2-Aminomuconic acid

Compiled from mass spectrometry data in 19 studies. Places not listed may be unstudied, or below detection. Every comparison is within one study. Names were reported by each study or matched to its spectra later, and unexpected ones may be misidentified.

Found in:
  A375 cells (Homo sapiens)	2 studies
  bone marrow-derived macrophages (Mus musculus)	2 studies
  larva (Danio rerio)	1 study
  fibroblasts (Homo sapiens)	1 study
  induced neurons (Homo sapiens)	1 study
  blood plasma (Homo sapiens)	1 study
  cerebrospinal fluid (Homo sapiens)	1 study
  blood serum (Homo sapiens)	1 study
  MDA-MB-453 cells (Homo sapiens)	1 study
  BT-549 cells (Homo sapiens)	1 study
  blood (Homo sapiens)	1 study
  A375-VR cells (Homo sapiens)	1 study
  MDS-L cells (Homo sapiens)	1 study
  skeletal muscle (Mus musculus)	1 study
  soft tissue sarcoma (Mus musculus)	1 study
  feces (Mus musculus)	1 study
  colon (Mus musculus)	1 study
  spleen (Mus musculus)	1 study
  lung (Mus musculus)	1 study
  skeletal muscle (tibialis anterior) (Mus musculus)	1 study
  skeletal muscle (upper arm) (Mus musculus)	1 study
  liver (Mus musculus)	1 study
  blood plasma (Mus musculus)	1 study
  right atrium (Rattus norvegicus)	1 study

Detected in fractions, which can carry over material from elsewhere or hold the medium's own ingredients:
  MDA-MB-231 cells, culture medium (Homo sapiens)	1 study
  SUM159PT cells, culture medium (Homo sapiens)	1 study

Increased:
  ranolazine vs no ranolazine in vemurafenib-resistant cells — human A375 melanoma cells — 1.7-fold (n=4)
  TRAP1 knockout vs wild type, both DMSO-treated — human HEK293 cells — 1.5-fold (n=3)
  TNFα + IL1β vs vehicle, 48 h, attached — human MDA-MB-453 breast cancer cells cultured with 13C11-tryptophan — 2.8-fold (n=3)
  8 Gy irradiation vs not irradiated, both saline-infused — spleen of mice — 1.8-fold (n=4)
  10 Gy irradiation vs not irradiated, both saline-infused — spleen of mice — 1.9-fold (n=4)
  11 Gy irradiation vs not irradiated, both saline-infused — spleen of mice — 1.8-fold (n=4)
  7 Gy irradiation vs not irradiated, both iron-infused — spleen of mice — 1.7-fold (n=5); this study has 4 more such comparisons

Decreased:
  LPS priming and ATP stimulation vs untreated — bone marrow-derived macrophages from mice, cultured with L929-conditioned medium — 5-fold (n=4)